== Proteins of the anterior pituitary gland in Angus heifer calves on a moderate plane of nutrition (1 to 420 of 3780) ==

Anterior pituitary tissue was collected from Angus heifer calves at 21 weeks of age. From 3 weeks of age they had been fed a moderate plane of nutrition, aimed at about 0.5 kg of daily weight gain. The anterior pituitary secretes growth hormone, prolactin, the gonadotropins and pro-opiomelanocortin-derived hormones, which link body condition to growth and reproductive development.

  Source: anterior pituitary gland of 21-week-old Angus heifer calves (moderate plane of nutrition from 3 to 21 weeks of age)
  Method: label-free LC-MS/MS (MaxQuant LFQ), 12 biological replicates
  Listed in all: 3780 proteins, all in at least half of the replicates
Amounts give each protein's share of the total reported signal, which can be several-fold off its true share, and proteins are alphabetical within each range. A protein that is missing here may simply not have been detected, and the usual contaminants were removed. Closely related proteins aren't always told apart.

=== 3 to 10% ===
Somatotropin (GH1).

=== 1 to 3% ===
Actin, cytoplasmic 2 (ACTG1); Albumin (ALB); Histone H4 (P62803); Pro-opiomelanocortin (POMC); Prolactin (PRL); Secretogranin-2 (SCG2).

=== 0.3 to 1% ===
Uncharacterized protein (AHNAK); Aldo-keto reductase family 1 member B1 (AKR1B1); Aldehyde dehydrogenase 1A1 (ALDH1A1); Fructose-bisphosphate aldolase (ALDOA); Annexin A2 (ANXA2); ATP synthase F(1) complex subunit alpha, mitochondrial (ATP5F1A); ATP synthase F(1) complex catalytic subunit beta, mitochondrial (ATP5F1B); Glycoprotein hormones alpha chain (CGA); Chromogranin-A (CHGA); Secretogranin-1 (CHGB); Clathrin heavy chain 1 (CLTC); Collagen alpha-1(I) chain (COL1A1); Uncharacterized protein (COL6A3); Uncharacterized protein (DYNC1H1); Elongation factor 1-alpha 2 (EEF1A2); Alpha-enolase (ENO1); Uncharacterized protein (FREM2); Glyceraldehyde-3-phosphate dehydrogenase (GAPDH); Histone H1.1 (H1-1); Histone H2A type 2-C (H2AC20).
Histone H2B type 1-K (H2BC12/H2BC15); Histone H3.3 (H3-3A/H3-5); Hemoglobin subunit alpha (HBA); Hemoglobin subunit beta (HBB); Heat shock protein HSP 90-alpha (HSP90AA1); Endoplasmin (HSP90B1); Endoplasmic reticulum chaperone BiP (HSPA5); Heat shock cognate 71 kDa protein (HSPA8); Uncharacterized protein (IGSF1); Keratin, type II cytoskeletal 8 (KRT8); Uncharacterized protein (LMNA); Uncharacterized protein (MYH9); Tubulin alpha-1B chain (P81947); Protein disulfide-isomerase A3 (PDIA3); Phosphatidylethanolamine-binding protein 1 (PEBP1); Pyruvate kinase (PKM2); Ubiquitin-ribosomal protein eS31 fusion protein (RPS27A); Secretogranin V (7B2 protein) (SCG5); Uncharacterized protein (SPTAN1); Spectrin beta chain (SPTBN1).
Triosephosphate isomerase (TPI1); Tubulin beta-4B chain (TUBB4B); Vimentin (VIM); 14-3-3 protein epsilon (YWHAE).

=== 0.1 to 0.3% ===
Aconitate hydratase, mitochondrial (ACO2); Actin, alpha cardiac muscle 1 (ACTC1/ACTA1); Alpha-actinin-4 (ACTN4); Alcohol dehydrogenase class-3 (ADH5); Adenosylhomocysteinase (AHCY); Alpha-2-HS-glycoprotein (AHSG); Aldo-keto reductase family 1 member A1 (AKR1A1); Aldehyde dehydrogenase, mitochondrial (ALDH2); Annexin A1 (ANXA1); Annexin A5 (ANXA5); Annexin A6 (ANXA6); Apolipoprotein A-I (APOA1); ADP-ribosylation factor 3 (ARF3/ARF1); Rho GDP-dissociation inhibitor 1 (ARHGDIA); Sodium/potassium-transporting ATPase subunit alpha-1 (ATP1A1); Complement C3 (C3); Calmodulin (CALM); Calreticulin (CALR); Canx protein (canx); T-complex protein 1 subunit theta (CCT8); Cofilin-1 (CFL1); Clusterin (CLU); Collagen alpha-1(XII) chain (COL12A1).
Uncharacterized protein (COL14A1); Uncharacterized protein (COL6A1); Uncharacterized protein (COL6A2); Coatomer subunit alpha (COPA); Carboxypeptidase E (CPE); Exportin-2 (CSE1L); Cathepsin B (CTSB); Cathepsin D (CTSD); NADH-cytochrome b5 reductase 3 (CYB5R3); Acyl-CoA-binding protein (DBI); ATP-dependent RNA helicase A (DHX9); Dihydropyrimidinase-related protein 2 (DPYSL2); DPYSL5 protein (DPYSL5); Elongation factor 1-alpha 1 (EEF1A1); Elongation factor 1-gamma (EEF1G); Elongation factor 2 (EEF2); Eukaryotic initiation factor 4A-II (EIF4A2); Epoxide hydrolase (EPHX1); Ezrin (EZR); Uncharacterized protein (FLNA); Uncharacterized protein (FLNB); Uncharacterized protein (G3N0V0); Uncharacterized protein (GANAB).
Rab GDP dissociation inhibitor alpha (GDI1); Glucose-6-phosphate isomerase (GPI); Glutathione S-transferase Mu 1 (GSTM1); Glutathione S-transferase P (GSTP1); Histone H1.0 (H1-0); Histone H1.2 (H1-2); Core histone macro-H2A (H2AFY); HADHA protein (HADHA); Histone H2B (HIST2H2BE); High mobility group protein B1 (HMGB1); Heterogeneous nuclear ribonucleoprotein A1 (HNRNPA1); Heterogeneous nuclear ribonucleoproteins A2/B1 (HNRNPA2B1); Uncharacterized protein (HNRNPA3); Heterogeneous nuclear ribonucleoprotein K (HNRNPK); Uncharacterized protein (HNRNPM); Uncharacterized protein (HNRNPU); Heterogeneous nuclear ribonucleoprotein D (HNRPD); Heat shock protein HSP 90-beta (HSP90AB1); Heat shock 70 kDa protein 1B (HSPA1B); Heat shock protein beta-1 (HSPB1); 60 kDa heat shock protein, mitochondrial (HSPD1); Uncharacterized protein (HSPG2); Uncharacterized protein (HYOU1).
Keratin, type I cytoskeletal 19 (KRT19); Uncharacterized protein (LAMA2); Uncharacterized protein (LAMA5); Uncharacterized protein (LAMB2); Uncharacterized protein (LAMC1); L-lactate dehydrogenase B chain (LDHB); Lutropin subunit beta (LHB); Uncharacterized protein (LMNB1); Uncharacterized protein (LMNB2); Uncharacterized protein (MAP1B); Uncharacterized protein (MATR3); Malate dehydrogenase, cytoplasmic (MDH1); Malate dehydrogenase, mitochondrial (MDH2); Myosin-10 (MYH10); Uncharacterized protein (NID1); Uncharacterized protein (NSF); Nucleobindin-1 (NUCB1); Uncharacterized protein (NUMA1); Protein disulfide-isomerase (P4HB); Parkinson disease protein 7 homolog (PARK7); Phosphoglycerate mutase 1 (PGAM1); Phosphoglycerate kinase 1 (PGK1); PGM2 protein (PGM2).
5'-3' exonuclease PLD3 (PLD3); Uncharacterized protein (PLEC); Periostin (POSTN); Peptidyl-prolyl cis-trans isomerase A (PPIA); Peptidyl-prolyl cis-trans isomerase B (PPIB); Peroxiredoxin-1 (PRDX1); Peroxiredoxin-2 (PRDX2); Peroxiredoxin-6 (PRDX6); Polypyrimidine tract-binding protein 1 (PTBP1); Glycogen phosphorylase, brain form (PYGB); Ras-related protein Rab-1B (RAB1B); GTP-binding nuclear protein Ran (RAN); Large ribosomal subunit protein uL4 (RPL4); Large ribosomal subunit protein eL6 (RPL6); Large ribosomal subunit protein eL8 (RPL7A); Dolichyl-diphosphooligosaccharide--protein glycosyltransferase subunit 1 (RPN1); Small ribosomal subunit protein uS3 (RPS3); Small ribosomal subunit protein uS2 (RPSA); Uncharacterized protein (SART3); Secretogranin-3 (SCG3); Methanethiol oxidase (SELENBP1); Serpin A3-2 (SERPINA3-2); Antithrombin-III (SERPINC1).
Uncharacterized protein (SFPQ); ADP/ATP translocase 2 (SLC25A5); Staphylococcal nuclease domain-containing protein 1 (SND1); Serotransferrin (TF); TKT protein (TKT); Uncharacterized protein (TLN1); Thymosin beta-4 (TMSB4); Ubiquitin-like modifier-activating enzyme 1 (UBA1); Ubiquitin carboxyl-terminal hydrolase isozyme L1 (UCHL1); Uncharacterized protein (VAT1); Uncharacterized protein (VCL); Transitional endoplasmic reticulum ATPase (VCP); WD repeat-containing protein 1 (WDR1); 14-3-3 protein beta/alpha (YWHAB); 14-3-3 protein theta (YWHAQ).

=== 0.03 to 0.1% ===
Alpha-1B-glycoprotein (A1BG); Alpha-2-macroglobulin (A2M); Very long-chain specific acyl-CoA dehydrogenase, mitochondrial (ACADVL); Acetyl-CoA acetyltransferase, mitochondrial (ACAT1); ATP-citrate synthase (ACLY); Cytoplasmic aconitate hydratase (ACO1); Alpha-actinin-1 (ACTN1); Uncharacterized protein (ACTR1A).
Actin-related protein 3 (ACTR3); Uncharacterized protein (AGRN); Delta-1-pyrroline-5-carboxylate synthase (ALDH18A1); Alpha-aminoadipic semialdehyde dehydrogenase (ALDH7A1); 4-trimethylaminobutyraldehyde dehydrogenase (ALDH9A1); Fructose-bisphosphate aldolase (ALDOC); Annexin A4 (ANXA4); AP-2 complex subunit alpha-2 (AP2A2).
AP-2 complex subunit beta (AP2B1); Coatomer subunit delta (ARCN1); Bifunctional purine biosynthesis protein ATIC (ATIC); Copper transport protein ATOX1 (ATOX1); ATP synthase F(1) complex subunit gamma, mitochondrial (ATP5F1C); ATP synthase peripheral stalk subunit b, mitochondrial (ATP5PB); ATP synthase peripheral stalk subunit d, mitochondrial (ATP5PD); ATP synthase peripheral stalk subunit F6, mitochondrial (ATP5PF).
ATP synthase peripheral stalk subunit OSCP, mitochondrial (ATP5PO); V-type proton ATPase catalytic subunit A (ATP6V1A); V-type proton ATPase subunit B, brain isoform (ATP6V1B2); Barrier-to-autointegration factor (BANF1); Brain acid soluble protein 1 (BASP1); B-cell receptor-associated protein 31 (BCAP31); Calcyclin-binding protein (CACYBP); Cullin-associated NEDD8-dissociated protein 1 (CAND1).
Adenylyl cyclase-associated protein 1 (CAP1); T-complex protein 1 subunit beta (CCT2); T-complex protein 1 subunit gamma (CCT3); T-complex protein 1 subunit delta (CCT4); Uncharacterized protein (CCT5); T-complex protein 1 subunit zeta (CCT6A); T-complex protein 1 subunit eta (CCT7); Craniofacial development protein 2 (CFDP2).
Creatine kinase B-type (CKB); Creatine kinase U-type, mitochondrial (CKMT1); N-acylneuraminate cytidylyltransferase (CMAS); Cytosolic non-specific dipeptidase (CNDP2); Collagen alpha-2(I) chain (COL1A2); Coatomer subunit beta (COPB1); Coatomer subunit beta' (COPB2); Coatomer subunit gamma-1 (COPG1).
Uncharacterized protein (CP); Cysteine-rich protein 2 (CRIP2); Zeta-crystallin (CRYZ); Citrate synthase, mitochondrial (CS); Cysteine and glycine-rich protein 1 (CSRP1); Catenin alpha-1 (CTNNA1); Uncharacterized protein (CUL4B); Aspartate--tRNA ligase, cytoplasmic (DARS1).
Uncharacterized protein (DCTN1); DNA damage-binding protein 1 (DDB1); Dolichyl-diphosphooligosaccharide--protein glycosyltransferase 48 kDa subunit (DDOST); ATP-dependent RNA helicase DDX1 (DDX1); DDX17 protein (DDX17); RNA helicase (DDX31); Spliceosome RNA helicase DDX39B (DDX39B); Dihydrolipoyl dehydrogenase, mitochondrial (DLD).
DPYSL3 protein (DPYSL3); Dynein light chain 2, cytoplasmic (DYNLL2); Enoyl-CoA hydratase, mitochondrial (ECHS1); Elongation factor 1-beta (EEF1B); Eukaryotic translation initiation factor 3 subunit A (EIF3A); ENO2 protein (ENO2); Uncharacterized protein (EPB41L2); Bifunctional glutamate/proline--tRNA ligase (EPRS).
Endoplasmic reticulum resident protein 29 (ERP29); Endoplasmic reticulum resident protein 44 (ERP44); S-formylglutathione hydrolase (ESD); Fatty acid synthase (FASN); Fibrinogen alpha chain (FGA); Fibrinogen beta chain (FGB); Fibrinogen gamma-B chain (FGG); Peptidylprolyl isomerase (FKBP4).
Follitropin subunit beta (FSHB); RNA-binding protein FUS (FUS); Rab GDP dissociation inhibitor beta (GDI2); GNAI2 protein (GNAI2); Guanine nucleotide-binding protein G(o) subunit alpha (GNAO1); Guanine nucleotide-binding protein G(I)/G(S)/G(T) subunit beta-2 (GNB2); Uncharacterized protein (GNB3); Aspartate aminotransferase, cytoplasmic (GOT1).
Aspartate aminotransferase, mitochondrial (GOT2); Glutathione peroxidase 3 (GPX3); Gelsolin (GSN); Glutathione S-transferase (GSTM3); H1.10 linker histone (H1FX); Core histone macro-H2A (H2AFY2); Histone H2A.V (H2AZ2/H2AZ1); Trifunctional enzyme subunit beta, mitochondrial (HADHB).
Hepatoma-derived growth factor (HDGF); Adenosine 5'-monophosphoramidase HINT1 (HINT1); Uncharacterized protein (HNRNPH1); Uncharacterized protein (HNRNPL); HNRNPR protein (HNRNPR); Heterogeneous nuclear ribonucleoprotein C (C1/C2) (HNRPC); Heterochromatin protein 1-binding protein 3 (HP1BP3); Hemopexin (HPX).
Uncharacterized protein (HSPA4); Stress-70 protein, mitochondrial (HSPA9); 10 kDa heat shock protein, mitochondrial (HSPE1); Isocitrate dehydrogenase [NADP], mitochondrial (IDH2); Uncharacterized protein (ILF3); MICOS complex subunit MIC60 (IMMT); Alpha-internexin (INA); Uncharacterized protein (IQGAP1).
Inositol 1,4,5-trisphosphate-gated calcium channel ITPR1 (ITPR1); Kinesin-like protein (KIF5B); Uncharacterized protein (KPNB1); Uncharacterized protein (KTN1); Uncharacterized protein (LAMB1); Uncharacterized protein (LOC100297192); Uncharacterized protein (LOC784932); Lumican (LUM).
Microtubule-associated protein (MAP4); Macrophage migration inhibitory factor (MIF); Moesin (MSN); Uncharacterized protein (MYH14); Uncharacterized protein (NCL); Nucleoside diphosphate kinase A 2 (NME1-2); Nucleoside diphosphate kinase B (NME2); NAD(P) transhydrogenase, mitochondrial (NNT).
Non-POU domain containing, octamer-binding (NONO); Aminopeptidase (NPEPPS); Nucleophosmin (NPM1); Nucleobindin 2 (NUCB2); 2-oxoglutarate dehydrogenase complex component E1 (OGDH); Alpha-1-acid glycoprotein (ORM1); Succinyl-CoA:3-ketoacid-coenzyme A transferase (OXCT1); Polyadenylate-binding protein 1 (PABPC1).
Platelet-activating factor acetylhydrolase IB subunit alpha2 (PAFAH1B2P68402); Poly [ADP-ribose] polymerase 1 (PARP1); Pre-B-cell leukemia transcription factor-interacting protein 1 (PBXIP1); Poly(rC)-binding protein 1 (PCBP1); PCSK1N protein (PCSK1N); Protein disulfide-isomerase A4 (PDIA4); PDIA6 protein (PDIA6); ATP-dependent 6-phosphofructokinase, liver type (PFKL).
Profilin-1 (PFN1); 6-phosphogluconate dehydrogenase, decarboxylating (PGD); Phosphoglucomutase-1 (PGM1); Membrane-associated progesterone receptor component 1 (PGRMC1); D-3-phosphoglycerate dehydrogenase (PHGDH); Purine nucleoside phosphorylase (PNP); Serine/threonine-protein phosphatase 2A 65 kDa regulatory subunit A alpha isoform (PPP2R1A); Peroxiredoxin-4 (PRDX4).
Peroxiredoxin-5, mitochondrial (PRDX5); Prolargin (PRELP); Proteasome subunit alpha type-1 (PSMA1); Proteasome subunit alpha type-7 (PSMA7); 26S proteasome regulatory subunit 6B (PSMC4); 26S proteasome regulatory subunit 8 (PSMC5); PSMD1 protein (PSMD1); 26S proteasome non-ATPase regulatory subunit 11 (PSMD11).
26S proteasome non-ATPase regulatory subunit 2 (PSMD2); Proteasome activator complex subunit 1 (PSME1); Uncharacterized protein (PURA); Dihydropteridine reductase (QDPR); Ras-related protein Rab-11B (RAB11B/RAB11A); RAB14 protein (RAB14); Uncharacterized protein (RAB2B); Uncharacterized protein (RAB6A).
Small ribosomal subunit protein RACK1 (RACK1); Retinoic acid receptor responder protein 2 (RARRES2); RNA-binding motif protein, X chromosome (RBMX); Reticulocalbin-3 (RCN3); Large ribosomal subunit protein uL16 (RPL10/RPL10L); Large ribosomal subunit protein uL1 (RPL10A); Large ribosomal subunit protein eL13 (RPL13); Large ribosomal subunit protein eL15 (RPL15).
Large ribosomal subunit protein uL23 (RPL23A); Large ribosomal subunit protein eL27 (RPL27); Large ribosomal subunit protein uL3 (RPL3); Large ribosomal subunit protein uL18 (RPL5); Large ribosomal subunit protein uL30 (RPL7); Large ribosomal subunit protein uL2 (RPL8); Large ribosomal subunit protein uL10 (RPLP0); Large ribosomal subunit protein P2 (RPLP2).
Dolichyl-diphosphooligosaccharide--protein glycosyltransferase subunit 2 (RPN2); Ribosomal protein S14 (RPS14); Small ribosomal subunit protein uS9 (RPS16); Small ribosomal subunit protein uS13 (RPS18); Small ribosomal subunit protein uS5 (RPS2); Small ribosomal subunit protein uS10 (RPS20); Small ribosomal subunit protein eS1 (RPS3A); Small ribosomal subunit protein eS4 (RPS4).
Small ribosomal subunit protein eS6 (RPS6); Small ribosomal subunit protein eS7 (RPS7); Small ribosomal subunit protein eS8 (RPS8); Small ribosomal subunit protein uS4 (RPS9); Ribosome binding protein 1 (RRBP1); RNA-splicing ligase RtcB homolog (RTCB); Serine--tRNA ligase, cytoplasmic (SARS1); Succinate dehydrogenase [ubiquinone] flavoprotein subunit, mitochondrial (SDHA).
Uncharacterized protein (SEC22B); Protein transport protein Sec23B (SEC23B); Uncharacterized protein (SEC31A); Septin-2 (SEPTIN2); Septin-7 (SEPTIN7); Alpha-1-antiproteinase (SERPINA1); Serpin B6 (SERPINB6); Serpin H1 (SERPINH1).
14-3-3 protein sigma (SFN); Serine/arginine-rich splicing factor 1 (SRSF1); Heat shock 70kD protein binding protein (ST13); Signal transducer and activator of transcription (STAT1); Stress-induced-phosphoprotein 1 (STIP1); Syntaxin-binding protein 1 (STXBP1); Transgelin-2 (TAGLN2); T-complex protein 1 subunit alpha (TCP1).
Transforming growth factor-beta-induced protein ig-h3 (TGFBI); Transmembrane emp24 domain-containing protein 10 (TMED10); Uncharacterized protein (TMED4); Uncharacterized protein (TMPO); Uncharacterized protein (TNC); Uncharacterized protein (TNKS1BP1); Tropomyosin beta chain (TPM2); Tropomyosin alpha-3 chain (TPM3).
Tripeptidyl-peptidase 1 (TPP1); Transthyretin (TTR); Tubulin beta chain (TUBB2A); Tubulin beta-5 chain (TUBB5); Elongation factor Tu, mitochondrial (TUFM); Thioredoxin (TXN); Cytochrome b-c1 complex subunit 2, mitochondrial (UQCRC2); General vesicular transport factor p115 (USO1).
Non-selective voltage-gated ion channel VDAC1 (VDAC1); Non-selective voltage-gated ion channel VDAC2 (VDAC2); Non-selective voltage-gated ion channel VDAC3 (VDAC3); Neurosecretory protein VGF (VGF); Uncharacterized protein (VWA2); 14-3-3 protein eta (YWHAH); 14-3-3 protein zeta/delta (YWHAZ).

Growth hormone is the top-ranked protein, and prolactin, pro-opiomelanocortin and the secretory granule proteins secretogranin-2, chromogranin A and B and secretogranin V also rank highly, as expected of an endocrine gland packed with hormone granules. Albumin and haemoglobin reflect blood retained in this well-vascularised tissue. Values are each protein's share of the total protein signal, not absolute amounts.